**tolC (Outer membrane protein TolC), Escherichia coli [P02930]**

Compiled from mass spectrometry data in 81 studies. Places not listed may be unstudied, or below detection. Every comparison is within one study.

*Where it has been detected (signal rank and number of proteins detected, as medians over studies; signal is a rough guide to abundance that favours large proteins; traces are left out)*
adhered cells  no. 100 of 1000 (1 study)
cultured cells (Escherichia coli with Escherichia virus T7)  no. 200 of 2700 (1 study)
cultured cells (Escherichia coli with Escherichia phage hildybeyeler)  no. 190 of 2400 (1 study)
cultured cells (Escherichia coli with Eggerthella lenta)  no. 190 of 1300 (1 study)
cultured cells  no. 250 of 1700 (64 studies, middle half 170 to 410)
biofilm  no. 440 of 2100 (2 studies, 190 to 680)
cultured cells (Escherichia coli with Piromyces finnis)  no. 1100 of 1600 (1 study)
SNU-C5 cells (Homo sapiens with Escherichia coli)  no. 5600 of 9100 (1 study)

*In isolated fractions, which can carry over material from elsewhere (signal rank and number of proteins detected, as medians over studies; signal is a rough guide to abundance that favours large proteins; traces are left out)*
cultured cells, membrane vesicles, gradient fraction 8  no. 11 of 2000 (1 study)
cultured cells, membrane vesicles  no. 10 of 1500 (1 study)
cultured cells, membrane vesicles, gradient fraction 7  no. 14 of 2000 (1 study)
cultured cells, membrane vesicles, gradient fraction 10  no. 13 of 1100 (1 study)
cultured cells, membrane vesicles, gradient fraction 11  no. 19 of 1900 (1 study)
cultured cells, membranes  no. 20 of 1600 (2 studies, 17 to 22)
cultured cells, inclusion bodies  no. 18 of 1100 (1 study)
cultured cells, membrane vesicles, gradient fraction 6  no. 27 of 2000 (1 study)
cultured cells, Tris/SDS-soluble fraction  no. 26 of 650 (1 study)
cultured cells, membrane vesicles, gradient fraction 5  no. 75 of 2000 (1 study)
cultured cells, outer membrane  no. 36 of 400 (1 study)
cultured cells, outer membrane vesicles  no. 29 of 210 (1 study)
cultured cells, insoluble fraction  no. 94 of 1900 (3 studies, 94 to 320)
cultured cells, protein aggregates  no. 130 of 2400 (1 study)
cultured cells, membrane vesicles, gradient fraction 4  no. 180 of 2000 (1 study)
cultured cells, OOPS interphase  no. 180 of 1100 (1 study)
cultured cells, Tris/Triton X-100-soluble fraction  no. 160 of 820 (1 study)
cultured cells, extracellular vesicles  no. 150 of 660 (2 studies, 73 to 220)
culture medium (Escherichia phage lambda with Escherichia coli)  no. 220 of 1500 (1 study)
colony biofilm, outer membrane and extracellular matrix  no. 150 of 610 (1 study)

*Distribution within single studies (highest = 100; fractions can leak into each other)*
fractions of cultured cells: membrane vesicles 100, membrane vesicles, gradient fraction 8 96, membrane vesicles, gradient fraction 10 86, membrane vesicles, gradient fraction 7 66, down to membrane vesicles, gradient fraction 2 6
fractions of cultured cells: Tris/SDS-soluble fraction 100, Tris/Triton X-100-soluble fraction 23

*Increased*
periplasmic hGH production (DsbA signal peptide) vs empty vector [Escherichia coli W3110 Δrha cells carrying a rhamnose-inducible expression vector, grown in LB]: 1.7× (n=3)
periplasmic hGH production (Hbp signal peptide) vs empty vector [Escherichia coli W3110 Δrha cells carrying a rhamnose-inducible expression vector, grown in LB]: 1.6× (n=3)
periplasmic hGH production (OmpA signal peptide) vs empty vector [Escherichia coli W3110 Δrha cells carrying a rhamnose-inducible expression vector, grown in LB]: 1.6× (n=3)
45 min outgrowth vs stationary phase (0 min) [Escherichia coli K-12 cells growing in LB]: 2.5× (n=2)
90 min outgrowth vs stationary phase (0 min) [Escherichia coli K-12 cells growing in LB]: 5.2× (n=2)
sdsR deletion vs wild type [Escherichia coli K-12 MG1655 cells grown in Gutnick minimal medium and nitrogen-starved for 24 h]: 1.7× (n=3)
nitroxoline-resistant mutant M1 vs wild type [Escherichia coli ATCC 25922 grown to early stationary phase in Mueller-Hinton broth]: 2.4× (n=4)
nitroxoline-resistant mutant M7 vs wild type [Escherichia coli ATCC 25922 grown to early stationary phase in Mueller-Hinton broth]: 2.3× (n=4)
nitroxoline-resistant mutant M10 vs wild type [Escherichia coli ATCC 25922 grown to early stationary phase in Mueller-Hinton broth]: 5.2× (n=4)
tusA deletion vs wild type [Escherichia coli BW25113 cells grown anaerobically in LB with nitrate]: 1.6× (n=3)
0.95 mM glyphosate from start (chronic) vs vehicle control [Escherichia coli K-12 MG1655 cultures in minimal medium]: 1.5× (n=3)
EPEC-0 infection (2 h) vs uninfected [human SNU-C5 colorectal cancer cells]: 7.9× (n=2)
EPEC-1 infection (2 h) vs uninfected [human SNU-C5 colorectal cancer cells]: 39× (n=2)
EPEC-2 infection (2 h) vs uninfected [human SNU-C5 colorectal cancer cells]: 29× (n=2)
EPEC-1 TirAA infection (2 h) vs uninfected [human SNU-C5 colorectal cancer cells]: 44× (n=2)

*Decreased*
early stationary phase vs exponential phase [OOPS interphase (protein-RNA adducts) from UV-cross-linked Escherichia coli K-12 DH5α cells grown in M9LB medium]: 1.7× (n=3)
hfq deletion vs wild type [Escherichia coli K-12 MG1655 cells grown in Gutnick minimal medium and nitrogen-starved for 24 h]: 1.4× (n=3)
2,2'-dipyridyl (iron chelation) vs no chelator, in tusA deletion [Escherichia coli BW25113 cells grown anaerobically in LB with nitrate]: 1.5× (n=3)
tolC ybjP double deletion vs wild type, exponential phase [Escherichia coli BW25113 cells grown in Mueller Hinton broth, exponential phase]: quantified only in WT exponential (n=3)
tolC ybjP double deletion vs wild type, stationary phase [Escherichia coli BW25113 cells grown in Mueller Hinton broth, stationary phase]: quantified only in WT stationary (n=3)

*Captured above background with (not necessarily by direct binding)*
RpoB-SPA pull-down vs untagged K12 mock pull-down [anti-FLAG pull-downs from Escherichia coli K12 lysate with TEV elution]: 4.4× (n=3, technical repeats)

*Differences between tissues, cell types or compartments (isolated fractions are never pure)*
Tris/Triton X-100-soluble fraction vs Tris-soluble fraction [Escherichia coli K-12 MG1655 cells grown in LB to early stationary phase]: quantified only in Triton-soluble (n=3)
Tris/SDS-soluble fraction vs Tris-soluble fraction [Escherichia coli K-12 MG1655 cells grown in LB to early stationary phase]: quantified only in SDS-soluble (n=3)
outer membrane vesicles vs parent whole bacteria [Escherichia coli cultured cells]: 9.1× higher (n=3)